## Cecal contents metabolites in Swiss Webster mice mono-colonized with Clostridium sporogenes versus germ-free mice

Germ-free male Swiss Webster mice were colonized with Clostridium sporogenes for four weeks, and their cecal contents were compared with those of germ-free controls by reversed-phase LC-MS in negative ion mode. C. sporogenes is an amino-acid-fermenting anaerobe that uses Stickland reactions, oxidizing some amino acids and reducing others such as proline, leucine and aromatic amino acids, and it is a known source of indolepropionic acid.

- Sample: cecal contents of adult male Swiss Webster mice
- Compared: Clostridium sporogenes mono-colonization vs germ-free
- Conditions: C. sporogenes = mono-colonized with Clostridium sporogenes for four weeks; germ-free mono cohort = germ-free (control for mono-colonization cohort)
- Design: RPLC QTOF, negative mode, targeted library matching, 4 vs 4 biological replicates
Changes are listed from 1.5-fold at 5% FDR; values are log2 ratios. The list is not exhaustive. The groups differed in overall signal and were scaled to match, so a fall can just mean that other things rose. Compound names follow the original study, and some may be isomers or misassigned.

Of 104 compounds tested, 26 were higher and 24 lower in “C. sporogenes” than in “germ-free mono cohort”.

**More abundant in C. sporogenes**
compound,log2_fold_change
5-Aminopentanoic acid or Betaine,+9.6
Indolepropionic acid,+9.1
Cinnamoylglycine,+5.7
2-Hydroxy-3-methylpentanoic acid or 2-Hydroxy-4-methylpentanoic acid,+5.5
N-Acetylglucosamine,+4.8
Indolelactic acid,+4.3
Hippuric acid,+4.0
4-Methylvaleric acid,+3.8
N-Acetylaspartic acid,+3.1
Hydroxyphenyllactic acid,+2.8
3-Phenyllactic acid,+2.6
N-Acetylglutamic acid,+2.4
Pantothenic acid,+1.6
Adenine,+1.5
8-Hydroxyquinoline or Indole-3-carboxaldehyde,+1.2
Lactic acid,+1.1
6-Hydroxynicotinic acid,+1.1
2-Hydroxybutyric acid or 3-Hydroxybutyric acid or 3-Hydroxyisobutyric acid,+1.0
Taurine,+1.0
4-Aminobutyric acid,+1.0
Lactose,+0.9
Suberic acid,+0.9
N-Acetylglutamine,+0.9
Arabinose,+0.7
Glutamic acid,+0.7
Malonic acid,+0.6

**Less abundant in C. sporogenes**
metabolite,log2_fold_change
Proline,-4.2
Guanosine,-3.9
4-Hydroxyproline or 5-Aminolevulinic acid,-3.7
CAR 12:0,-3.3
Uridine,-3.3
Thymidine,-2.9
Retinoic acid,-2.8
Allothreonine or Homoserine,-2.1
Homovanillic acid sulfate,-1.9
Xanthine,-1.4
Uric acid,-1.3
Galactitol or Mannitol,-1.2
Glyceric acid,-1.1
Serine,-1.1
Histidine,-1.0
Arginine,-1.0
5-Hydroxymethyl-2-furancarboxylic acid,-1.0
Galactaric acid or Saccharic acid,-0.9
Inosine,-0.9
Tryptophan,-0.8
Glucuronic acid,-0.7
Methionine,-0.7
Pyroglutamic acid,-0.7

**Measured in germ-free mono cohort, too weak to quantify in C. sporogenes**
metabolite,replicates_detected
Phenylalanine,4/4

The profile reads as amino-acid fermentation: a peak matching 5-aminopentanoic acid or betaine (5-aminovalerate is the product of proline reduction) rises several hundred-fold while proline falls, and 4-methylvaleric and hydroxy-methylpentanoic acids from leucine reduction increase. Indolepropionic acid, the reductive product of tryptophan, rises strongly, and phenylalanine was not detected in colonized animals. Hippuric acid, which the host makes from microbially produced benzoate, also increases.